## Rattus norvegicus Lgals5 (Galectin-5) [P47967]

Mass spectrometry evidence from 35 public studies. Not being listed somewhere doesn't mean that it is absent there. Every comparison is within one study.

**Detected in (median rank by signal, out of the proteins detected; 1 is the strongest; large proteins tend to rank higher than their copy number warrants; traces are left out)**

- blood	#16 of 1400 (1 study)
- right atrium	#540 of 5700 (1 study)
- left atrium	#580 of 5600 (1 study)
- lung	#730 of 7600 (2 studies, 250 to 1200)
- cerebrospinal fluid	#280 of 990 (1 study)
- ovary	#430 of 2400 (1 study)
- primitive heart tube	#750 of 7100 (1 study)
- heart primordium	#820 of 7200 (1 study)
- heart	#780 of 4400 (5 studies, 600 to 2500)
- right ventricle	#900 of 5300 (1 study)
- liver	#870 of 3700 (5 studies, 620 to 1500)
- left ventricle	#1100 of 5400 (1 study)
- heart left ventricle	#930 of 3300 (2 studies, 660 to 1200)
- glomerulus	#1600 of 6200 (1 study)
- cochlea	#970 of 2000 (1 study)
- testis	#2000 of 4200 (2 studies, 1200 to 2800)
- thymus	#1900 of 3800 (1 study)
- kidney	#1600 of 2700 (3 studies, 1100 to 2600)
- heart ventricle	#1500 of 2100 (1 study)
- submandibular gland	#2900 of 4700 (1 study)
- hippocampus	#3500 of 6500 (2 studies, 2500 to 4500)
- kidney tubules	#3500 of 5900 (1 study)
- frontal cortex	#3200 of 4800 (1 study)
- neurointermediate lobe of pituitary	#4600 of 6800 (1 study)

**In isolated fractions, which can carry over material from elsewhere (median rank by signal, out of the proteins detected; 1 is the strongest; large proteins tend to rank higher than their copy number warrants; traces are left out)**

- spleen, extracellular matrix extract	#120 of 480 (1 study)
- liver, microsomes	#1100 of 5400 (1 study)

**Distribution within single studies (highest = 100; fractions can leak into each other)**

- lung 100, kidney 6, testis 5, skeletal muscle 2

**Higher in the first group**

- MCAO with 7 days reperfusion vs sham — right cerebral cortex of adult rats — 2.4x (n=4)
- spinal cord injury vs sham-operated control — T10 spinal cord tissue of adult female rats — 8.3x (n=3)

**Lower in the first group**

- angiotumoroid (tumor cells plus microvascular fragments) vs microvascular fragment spheroid — angiotumoroids of primary rat breast tumor cells co-cultured with adipose-derived microvascular fragments in low-attachment culture vs spheroids of rat adipose-derived microvascular fragments grown in low-attachment culture — quantified only in MVF spheroid (n=4)
- 15 days vs day of myocardial infarction, untreated — heart tissue of rats — quantified only in MI day 0 (n=3)
- Rbm20 knockout vs wild type — ventricular heart tissue of 3-week-old rats — 6.2x (n=8)

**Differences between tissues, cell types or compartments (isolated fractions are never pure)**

- defect callus with scaffold vs contralateral bone, non-diabetic rats, 21 days — femoral bone tissue of rats — 1.5x lower (n=4)
- defect callus with scaffold vs contralateral bone, diabetic rats, 21 days — femoral bone tissue of rats — 1.6x lower (n=4)
- lung vs kidney — Rattus norvegicus — 15x higher (n=4)
- skeletal muscle vs liver, both fresh frozen — Rattus norvegicus — 5.7x lower (n=4)
- testis vs liver, both fresh frozen — Rattus norvegicus — 2.6x lower (n=4)